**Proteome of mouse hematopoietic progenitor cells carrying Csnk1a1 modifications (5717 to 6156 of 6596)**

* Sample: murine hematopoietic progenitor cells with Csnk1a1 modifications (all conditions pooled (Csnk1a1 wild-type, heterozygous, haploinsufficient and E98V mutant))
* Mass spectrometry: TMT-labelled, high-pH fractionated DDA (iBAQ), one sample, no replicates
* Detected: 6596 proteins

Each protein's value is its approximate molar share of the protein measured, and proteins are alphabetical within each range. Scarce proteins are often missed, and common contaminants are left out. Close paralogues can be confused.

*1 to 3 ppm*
* Akap8l, A-kinase anchor protein 8-like
* Akt1s1, Proline-rich AKT1 substrate 1
* Ankrd27, Ankyrin repeat domain-containing protein 27
* Ap4m1, AP-4 complex subunit mu-1
* Aplp2, Amyloid beta precursor like protein 2
* Arhgap11a, Rho GTPase-activating protein 11A
* Armh3, Armadillo-like helical domain-containing protein 3
* Arpc1a, Actin-related protein 2/3 complex subunit 1A
* Asb3, Ankyrin repeat and SOCS box protein 3
* Atpsckmt, ATP synthase subunit C lysine N-methyltransferase
* Atr, Serine/threonine-protein kinase ATR
* Bltp3a, Bridge-like lipid transfer protein family member 3A
* Bmal1, Basic helix-loop-helix ARNT-like protein 1
* Cacfd1, Calcium channel flower homolog
* Cblb, E3 ubiquitin-protein ligase CBL-B
* Ccdc166, Coiled-coil domain containing 166
* Cd79b, B-cell antigen receptor complex-associated protein beta chain
* Cenpe, Centromere-associated protein E
* Cep120, Centrosomal protein of 120 kDa
* Cep78, Centrosomal protein of 78 kDa
* Chl1, Neural cell adhesion molecule L1-like protein
* Ckap2, Cytoskeleton-associated protein 2
* Clasrp, CLK4-associating serine/arginine rich protein
* Crtap, Cartilage-associated protein
* Dab2ip, Disabled homolog 2-interacting protein
* Dalrd3, DALR anticodon-binding domain-containing protein 3
* Ddx28, Probable ATP-dependent RNA helicase DDX28
* Derl2, Derlin-2
* Dhdds, Dehydrodolichyl diphosphate synthase complex subunit Dhdds
* Dhrs13, Dehydrogenase/reductase SDR family member 13
* Dhx33, ATP-dependent RNA helicase DHX33
* Dhx57, Putative ATP-dependent RNA helicase DHX57
* Dhx58, ATP-dependent RNA helicase DHX58
* Diaph3, Protein diaphanous homolog 3
* Dnajb14, DnaJ homolog subfamily B member 14
* Dnajc14, DnaJ homolog subfamily C member 14
* Dnase1l1, Deoxyribonuclease-1-like 1
* Dph7, Diphthine methyltransferase
* Dpy19l1, Protein C-mannosyl-transferase DPY19L1
* Dusp6, Dual specificity protein phosphatase 6
* Emid1, EMI domain-containing protein 1
* Fam177a1, Protein FAM177A1
* Fbxo30, F-box only protein 30
* Fbxw8, F-box/WD repeat-containing protein 8
* Fig4, Polyphosphoinositide phosphatase
* Gcfc2, Intron Large complex component GCFC2
* Gimap6, GTPase IMAP family member 6
* Gon4l, GON-4-like protein
* Gpatch1, G patch domain-containing protein 1
* Gpatch3, G patch domain-containing protein 3
* Hif1an, Hypoxia-inducible factor 1-alpha inhibitor
* Hps1, BLOC-3 complex member HPS1
* Hps3, BLOC-2 complex member HPS3
* Impact, Protein IMPACT
* Insr, Insulin receptor
* Itfg2, KICSTOR complex protein ITFG2
* Kdm8, Bifunctional peptidase and arginyl-hydroxylase JMJD5
* Kif14, Kinesin-like protein KIF14
* Kif21b, Kinesin-like protein KIF21B
* Kif3b, Kinesin-like protein KIF3B
* Limd1, LIM domain-containing protein 1
* Madd, MAP kinase-activating death domain protein
* Map2k7, Dual specificity mitogen-activated protein kinase kinase 7
* Mettl15, 12S rRNA N(4)-cytidine methyltransferase METTL15
* Mettl5, rRNA N(6)-adenosine-methyltransferase METTL5
* Mib1, E3 ubiquitin-protein ligase MIB1
* Mpnd, MPN domain-containing protein
* Mrm3, rRNA methyltransferase 3, mitochondrial
* Mroh1, Maestro heat-like repeat-containing protein family member 1
* Msantd4, Myb/SANT-like DNA-binding domain-containing protein 4
* Msl1, Male-specific lethal 1 homolog
* Mtbp, Mdm2-binding protein
* Mterf2, Transcription termination factor 2, mitochondrial
* Mtfr1, Mitochondrial fission regulator 1
* Mtfr2, Mitochondrial fission regulator 2
* Mthfsd, Methenyltetrahydrofolate synthase domain-containing protein
* Ndel1, Nuclear distribution protein nudE-like 1
* Nin, Ninein
* Nktr, NK-tumor recognition protein
* Nr2c2, Nuclear receptor subfamily 2 group C member 2
* Ogfod2, 2-oxoglutarate and iron-dependent oxygenase domain-containing protein 2
* Otud7b, OTU domain-containing protein 7B
* Pag1, Phosphoprotein associated with glycosphingolipid-enriched microdomains 1
* Pask, PAS domain-containing serine/threonine-protein kinase
* Pcmtd2, Protein-L-isoaspartate O-methyltransferase domain-containing protein 2
* Pcnx2, Pecanex-like protein 2
* Pde7a, High affinity 3',5'-cyclic-AMP phosphodiesterase 7A
* Pgm2l1, Glucose 1,6-bisphosphate synthase
* Pigb, GPI alpha-1,2-mannosyltransferase 3
* Pik3c2a, Phosphatidylinositol 4-phosphate 3-kinase C2 domain-containing subunit alpha
* Pphln1, Periphilin-1
* Ppm1d, Protein phosphatase 1D
* Pradc1, Protease-associated domain-containing protein 1
* Prepl, Prolyl endopeptidase-like
* Prr14, Proline-rich protein 14
* Prune2, Protein prune homolog 2
* Pus3, tRNA pseudouridine(38/39) synthase
* Pwwp3a, PWWP domain-containing DNA repair factor 3A
* Q80WR5, UPF0688 protein C1orf174 homolog
* Qsox2, Sulfhydryl oxidase 2
* R3hcc1, R3H and coiled-coil domain-containing protein 1
* Repin1, DNA-binding protein REPIN1
* Rest, RE1-silencing transcription factor
* Rgl2, Ral guanine nucleotide dissociation stimulator-like 2
* Rgs1, Regulator of G-protein signaling 1
* Rimoc1, RAB7A-interacting MON1-CCZ1 complex subunit 1
* Ripor2, Rho family-interacting cell polarization regulator 2
* Rnf10, E3 ubiquitin-protein ligase RNF10
* Rps6kb2, Ribosomal protein S6 kinase beta-2
* Rras, Ras-related protein R-Ras
* Rrp36, Ribosomal RNA processing protein 36 homolog
* Rufy1, RUN and FYVE domain-containing protein 1
* Sc5d, Lathosterol oxidase
* Selenon, Selenoprotein N
* Senp7, Sentrin-specific protease 7
* Serinc5, Serine incorporator 5
* Sgms2, Phosphatidylcholine:ceramide cholinephosphotransferase 2
* Sh2b2, SH2B adapter protein 2
* Sh2d3c, SH2 domain-containing protein 3C
* Shprh, E3 ubiquitin-protein ligase SHPRH
* Sik2, Serine/threonine-protein kinase SIK2
* Ska1, SKA complex subunit 1
* Ska2, SKA complex subunit 2
* Ska3, SKA complex subunit 3
* Slc17a9, Voltage-gated purine nucleotide uniporter SLC17A9
* Slc25a16, Solute carrier family 25 member 16
* Sos2, Son of sevenless homolog 2
* Swsap1, ATPase SWSAP1
* Tbc1d31, TBC1 domain family member 31
* Tbc1d4, TBC1 domain family member 4
* Tbxas1, Thromboxane-A synthase
* Tfpt, TCF3 fusion partner homolog
* Tgfbi, Transforming growth factor-beta-induced protein ig-h3
* Tjp2, Tight junction protein 2
* Tmem260, Protein O-mannosyl-transferase TMEM260
* Tor4a, Torsin-4A
* Trim34a, E3 ubiquitin-protein ligase TRIM34A
* Trim44, Tripartite motif-containing protein 44
* Tsc2, Tuberin
* Txndc11, Thioredoxin domain-containing protein 11
* Ubac1, Ubiquitin-associated domain-containing protein 1
* Ubash3b, Ubiquitin-associated and SH3 domain-containing protein B
* Unc119, Protein unc-119 homolog A
* Usp1, Ubiquitin carboxyl-terminal hydrolase 1
* Usp30, Ubiquitin carboxyl-terminal hydrolase 30
* Usp38, Ubiquitin carboxyl-terminal hydrolase 38
* Vav2, Guanine nucleotide exchange factor VAV2
* Zfp217, Zinc finger protein 217
* Zfp809, Zinc finger protein 809
* Zfp964, EG636741 protein
* Zfx/Zfy2/Zfy1, Zinc finger X-chromosomal protein
* Zkscan1, Zinc finger protein with KRAB and SCAN domains 1
* Zkscan3, Zinc finger protein with KRAB and SCAN domains 3
* Znf219, Zinc finger protein 219
* Znf652, Zinc finger protein 652
* Zswim8, Zinc finger SWIM domain-containing protein 8

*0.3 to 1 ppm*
* Aatk, Serine/threonine-protein kinase LMTK1
* Abca7, ATP-binding cassette sub-family A member 7
* Actr6, Actin-related protein 6
* Adck5, Uncharacterized aarF domain-containing protein kinase 5
* Adcy7, Adenylate cyclase type 7
* Alkbh3, Alpha-ketoglutarate-dependent dioxygenase alkB homolog 3
* Alkbh6, Probable RNA/DNA demethylase ALKBH6
* Ankle1, Ankyrin repeat and LEM domain-containing protein 1
* Aoah, Acyloxyacyl hydrolase
* Ap4e1, AP-4 complex subunit epsilon-1
* Aplf, Aprataxin and PNK-like factor
* Asap2, Arf-GAP with SH3 domain, ANK repeat and PH domain-containing protein 2
* Atf6, Cyclic AMP-dependent transcription factor ATF-6 alpha
* Atf7ip, Activating transcription factor 7-interacting protein 1
* Atp11a, Phospholipid-transporting ATPase IH
* Atp13a2, Polyamine-transporting ATPase 13A2
* Atp8a1, Phospholipid-transporting ATPase IA
* Atrn, Attractin
* B4gat1, Beta-1,4-glucuronyltransferase 1
* Bap1, Ubiquitin carboxyl-terminal hydrolase BAP1
* Baz2b, Bromodomain adjacent to zinc finger domain protein 2B
* Bicra, BRD4-interacting chromatin-remodeling complex-associated protein
* Bicral, BRD4-interacting chromatin-remodeling complex-associated protein-like
* Bin3, Bridging integrator 3
* Bmx, Cytoplasmic tyrosine-protein kinase BMX
* Brf1, Transcription factor IIIB 90 kDa subunit
* Brwd3, Bromodomain and WD repeat-containing protein 3
* C1qtnf3, Complement C1q tumor necrosis factor-related protein 3
* C2cd2, C2 domain-containing protein 2
* C2cd2l, Phospholipid transfer protein C2CD2L
* Calhm2, Calcium homeostasis modulator protein 2
* Capn15, Calpain-15
* Cbx4, E3 SUMO-protein ligase CBX4
* Ccnt2, Cyclin-T2
* Cd14, Monocyte differentiation antigen CD14
* Cdkn1b, Cyclin-dependent kinase inhibitor 1B
* Cep135, Centrosomal protein of 135 kDa
* Cep164, Centrosomal protein of 164 kDa
* Cep20, Centrosomal protein 20
* Cep41, Centrosomal protein of 41 kDa
* Cep63, Centrosomal protein of 63 kDa
* Cep76, Centrosomal protein of 76 kDa
* Cfap36, Cilia- and flagella-associated protein 36
* Chpf2, Hexosyltransferase
* Chst13, Carbohydrate sulfotransferase
* Clspn, Claspin
* Cmtr2, Cap-specific mRNA (nucleoside-2'-O-)-methyltransferase 2
* Cntrob, Centrobin
* Coil, Coilin
* Col1a1, Collagen alpha-1(I) chain
* Col4a5
* Coprs, Coordinator of PRMT5 and differentiation stimulator
* Coq8a, Atypical kinase COQ8A, mitochondrial
* Cpeb2/Cpeb3/Cpeb4, Cytoplasmic polyadenylation element-binding protein 2
* Crtc3, CREB-regulated transcription coactivator 3
* Csad, Cysteine sulfinic acid decarboxylase
* Csgalnact2, Chondroitin sulfate N-acetylgalactosaminyltransferase 2
* Ctu1, Cytoplasmic tRNA 2-thiolation protein 1
* Cutc, Copper homeostasis protein cutC homolog
* Daam1, Disheveled-associated activator of morphogenesis 1
* Dag1, Dystroglycan 1
* Dapk3, Death-associated protein kinase 3
* Dennd2d, DENN domain-containing protein 2D
* Dennd6a, Protein DENND6A
* Dgcr6, Protein DGCR6
* Diaph2, Protein diaphanous homolog 2
* Dlgap4, Disks large-associated protein 4
* Dmtf1, Cyclin-D-binding Myb-like transcription factor 1
* Dmxl1, DmX-like protein 1
* Dnajb9, DnaJ homolog subfamily B member 9
* Dpp8, Dipeptidyl peptidase 8
* Dpy19l4, Probable C-mannosyltransferase DPY19L4
* Dusp11, RNA/RNP complex-1-interacting phosphatase
* Dync2i1, Cytoplasmic dynein 2 intermediate chain 1
* Dzip3, E3 ubiquitin-protein ligase DZIP3
* E2f8, Transcription factor E2F8
* Engase, Cytosolic endo-beta-N-acetylglucosaminidase
* Entpd4, Ectonucleoside triphosphate diphosphohydrolase 4
* Epsti1, Epithelial-stromal interaction protein 1
* Espl1, Separin
* Ess2, Splicing factor ESS-2 homolog
* Ext2, Exostosin-2
* Extl3, Exostosin-like 3
* Fam117a, Protein FAM117A
* Fam120c, Constitutive coactivator of PPAR-gamma-like protein 2
* Fancf, Fanconi anemia group F protein
* Far2, Fatty acyl-CoA reductase 2
* Fbxo33, F-box only protein 33
* Fcsk, L-fucose kinase
* Gch1, GTP cyclohydrolase 1
* Gemin8, Gem-associated protein 8
* Gfod1, Glucose-fructose oxidoreductase domain-containing protein 1
* Ghdc, GH3 domain-containing protein
* Gigyf1, GRB10-interacting GYF protein 1
* Gimap4, GTPase IMAP family member 4
* Gimap7, GTPase, IMAP family member 7
* Glt8d1, Glycosyltransferase 8 domain-containing protein 1
* Glul, Glutamine synthetase
* Gm14325, Predicted gene 14325
* Gpbp1l1, Vasculin-like protein 1
* Gpn2, GPN-loop GTPase 2
* Gtpbp6, Putative GTP-binding protein 6
* Gtse1, G2 and S phase-expressed protein 1
* Gvin1, Interferon-induced very large GTPase 1
* Gxylt1, Glucoside xylosyltransferase 1
* Gzf1, GDNF-inducible zinc finger protein 1
* Haspin, Serine/threonine-protein kinase haspin
* Hdac4, Histone deacetylase 4
* Heatr5a, HEAT repeat-containing protein 5A
* Heca, Hdc homolog, cell cycle regulator
* Hps5, BLOC-2 complex member HPS5
* Icam1, Intercellular adhesion molecule 1
* Ift20, Intraflagellar transport protein 20 homolog
* Ift57, Intraflagellar transport protein 57 homolog
* Igfbp7, Insulin-like growth factor-binding protein 7
* Il17ra, Interleukin-17 receptor A
* Ino80b, INO80 complex subunit B
* Inpp1, Inositol polyphosphate 1-phosphatase
* Iqsec1, IQ motif and SEC7 domain-containing protein 1
* Itgb1bp1, Integrin beta-1-binding protein 1
* Jarid2, Protein Jumonji
* Kansl1, KAT8 regulatory NSL complex subunit 1
* Kdm6b, Lysine-specific demethylase 6B
* Khdc4, KH homology domain-containing protein 4
* Kidins220, Kinase D-interacting substrate of 220 kDa
* Kif21a, Kinesin-like protein KIF21A
* Klhdc10, Kelch domain-containing protein 10
* Klra4/Klra1, Killer cell lectin-like receptor 4
* Kmt2b, Histone-lysine N-methyltransferase 2B
* Lamb2, Laminin subunit beta-2
* Larp1b, La ribonucleoprotein 1B
* Lin9, Protein lin-9 homolog
* Lmbrd2, G-protein coupled receptor-associated protein LMBRD2
* Lrp5, Low-density lipoprotein receptor-related protein 5
* Lrrk1, Leucine-rich repeat serine/threonine-protein kinase 1
* Maco1, Macoilin
* Malt1, Mucosa-associated lymphoid tissue lymphoma translocation protein 1 homolog
* Maml3, Mastermind like transcriptional coactivator 3
* Man1c1, alpha-1,2-Mannosidase
* Map3k5, Mitogen-activated protein kinase kinase kinase 5
* Mapt, Microtubule-associated protein tau
* Mblac1, Metallo-beta-lactamase domain-containing protein 1
* Med26, Mediator of RNA polymerase II transcription subunit 26
* Mis18bp1, Mis18-binding protein 1
* Mpg, DNA-3-methyladenine glycosylase
* Msantd2, Myb/SANT-like DNA-binding domain-containing protein 2
* Mterf3, Transcription termination factor 3, mitochondrial
* Mtg2, Mitochondrial ribosome-associated GTPase 2
* Mus81, Structure-specific endonuclease subunit MUS81
* Mybl2, Myb-related protein B
* Myo15b, Myosin XVB
* Myo7a, Unconventional myosin-VIIa
* Myocd/Mrtfa/Mrtfb, Myocardin
* Mysm1, Deubiquitinase MYSM1
* Nab1, NGFI-A-binding protein 1
* Ncor2, Nuclear receptor corepressor 2
* Nfx1, Transcriptional repressor NF-X1
* Nkapd1, NKAP domain containing 1
* Nlrp10, NACHT, LRR and PYD domains-containing protein 10
* Nsun6, tRNA (cytosine(72)-C(5))-methyltransferase NSUN6
* Nthl1, Endonuclease III-like protein 1
* Nuak2, NUAK family SNF1-like kinase 2
* Paat, ATPase PAAT
* Pak4/Pak5, Serine/threonine-protein kinase PAK 4
* Pank4, 4'-phosphopantetheine phosphatase
* Parp8, Protein mono-ADP-ribosyltransferase PARP8
* Pctp, Phosphatidylcholine transfer protein
* Phactr2, Phosphatase and actin regulator
* Phf21a, PHD finger protein 21A
* Phykpl, 5-phosphohydroxy-L-lysine phospho-lyase
* Pi4kb, Phosphatidylinositol 4-kinase beta
* Pigg, Phosphatidylinositol glycan anchor biosynthesis, class G
* Pikfyve, 1-phosphatidylinositol 3-phosphate 5-kinase
* Plcg1, 1-phosphatidylinositol 4,5-bisphosphate phosphodiesterase gamma-1
* Pms1, PMS1 homolog 1, mismatch repair system component
* Pnkd, Probable thioesterase PNKD
* Pot1, Protection of telomeres protein 1
* Prdm10, PR domain zinc finger protein 10
* Ptk7, Inactive tyrosine-protein kinase 7
* Ptprj, Receptor-type tyrosine-protein phosphatase eta
* Ptprm, Receptor-type tyrosine-protein phosphatase mu
* Ptprs, Receptor-type tyrosine-protein phosphatase S
* Pygo2, Pygopus 2
* Q8BGC1, UPF0489 protein C5orf22 homolog
* Q8R092, Protein C1orf43 homolog
* Rab40c, Ras-related protein Rab-40C
* Rad17, Cell cycle checkpoint protein RAD17
* Rad51d, DNA repair protein RAD51 homolog 4
* Rad54l, DNA repair and recombination protein RAD54-like
* Rai14, Ankycorbin
* Ralgapb, Ral GTPase-activating protein subunit beta
* Rc3h1, Roquin-1
* Retreg1, Reticulophagy regulator 1
* Rft1, Man(5)GlcNAc(2)-PP-dolichol translocation protein RFT1
* Rfx5, DNA-binding protein Rfx5
* Rgs12, Regulator of G-protein signaling 12
* Rmi2, RecQ-mediated genome instability protein 2
* Rnf121, E3 ubiquitin ligase Rnf121
* Rnf138, E3 ubiquitin-protein ligase RNF138
* Rnf168, E3 ubiquitin-protein ligase RNF168
* Rnf216, E3 ubiquitin-protein ligase RNF216
* Rnf41, E3 ubiquitin-protein ligase NRDP1
* Rpusd3, Mitochondrial mRNA pseudouridine synthase Rpusd3
* Rsrp1, Arginine/serine-rich protein 1
* Rtel1, Regulator of telomere elongation helicase 1
* Rybp, RING1 and YY1-binding protein
* Sap30l, Histone deacetylase complex subunit SAP30L
* Scap, Sterol regulatory element-binding protein cleavage-activating protein
* Sclt1, Sodium channel and clathrin linker 1
* Scrn3, Secernin-3
* Scyl3, Protein-associating with the carboxyl-terminal domain of ezrin
* Serpinb9, Leukocyte elastase inhibitor
* Setx, Probable helicase senataxin
* Sgo1, Shugoshin 1
* Shkbp1, SH3KBP1-binding protein 1
* Slc17a5, Sialin
* Slc35e1, Solute carrier family 35 member E1
* Slc45a3, Solute carrier family 45 member 3
* Slc7a6os, Probable RNA polymerase II nuclear localization protein SLC7A6OS
* Slc9a6, Sodium/hydrogen exchanger 6
* Smg5, Nonsense-mediated mRNA decay factor SMG5
* Smg7, Nonsense-mediated mRNA decay factor SMG7
* Smtn, Smoothelin
* Smyd4, Protein-lysine N-methyltransferase SMYD4
* Spag5, Sperm-associated antigen 5
* Spata13, Spermatogenesis-associated protein 13
* Spdl1, Protein Spindly
* Srgap3, SLIT-ROBO Rho GTPase-activating protein 3
* Ssh2, Protein phosphatase Slingshot homolog 2
* St14, Suppressor of tumorigenicity 14 protein homolog
* St8sia4, CMP-N-acetylneuraminate-poly-alpha-2,8-sialyltransferase
* Stard3, StAR-related lipid transfer protein 3
* Supt20h, Transcription factor SPT20 homolog
* Susd1, Sushi domain containing 1
* Sycp2l, Synaptonemal complex protein 2-like
* Taf1b, TATA box-binding protein-associated factor RNA polymerase I subunit B
* Tango6, Transport and Golgi organization protein 6 homolog
* Tasor, Protein TASOR
* Tatdn2, TatD DNase domain containing 2
* Tbc1d2b, TBC1 domain family member 2B
* Tcf20, Transcription factor 20
* Tfb1m, Dimethyladenosine transferase 1, mitochondrial
* Tgfbr1, TGF-beta receptor type-1
* Ticrr, Treslin
* Tmem131, Transmembrane protein 131
* Tmem40, Transmembrane protein 40
* Tnfaip2, Tumor necrosis factor alpha-induced protein 2
* Tnrc6b, Trinucleotide repeat-containing gene 6B protein
* Tom1l2, TOM1-like protein 2
* Trdmt1, tRNA (cytosine(38)-C(5))-methyltransferase
* Trim11, E3 ubiquitin-protein ligase TRIM11
* Trim8, E3 ubiquitin-protein ligase TRIM8
* Trio, Triple functional domain protein
* Triobp, TRIO and F-actin-binding protein
* Trip10, Cdc42-interacting protein 4
* Trpm7, Transient receptor potential cation channel subfamily M member 7
* Tsen54, tRNA-splicing endonuclease subunit Sen54
* Ttc7b, Tetratricopeptide repeat protein 7B
* Tube1, Tubulin epsilon chain
* Tubgcp5, Gamma-tubulin complex component 5
* Urgcp, Up-regulator of cell proliferation
* Usp37, Ubiquitin carboxyl-terminal hydrolase 37
* Wdfy1, WD repeat and FYVE domain-containing protein 1
* Wdr59, GATOR2 complex protein WDR59
* Wdtc1, WD and tetratricopeptide repeats protein 1
* Wwc2, Protein WWC2
* Xrcc4, DNA repair protein XRCC4
* Yeats2, YEATS domain-containing protein 2
* Zbtb12, Zinc finger and BTB domain containing 12
* Zbtb2, Zinc finger and BTB domain containing 2
* Zbtb33, Transcriptional regulator Kaiso
* Zc3h12a, Endoribonuclease ZC3H12A
* Zfp292, Zinc finger protein 292
* Zfp644, Zinc finger protein 644
* Zfp715, Zinc finger protein 715
* Zfp729a, Zinc finger protein 729a
* Zfpm1, Zinc finger protein ZFPM1
* Zmym1, Zinc finger, MYM domain containing 1
* Znf281, Zinc finger protein 281
* Znf319, Zinc finger protein 319
* Znf32, Zinc finger protein 32
* Znf526, Zinc finger protein 526
* Znf655, Zinc finger protein 655
* Znfx1, NFX1-type zinc finger-containing protein 1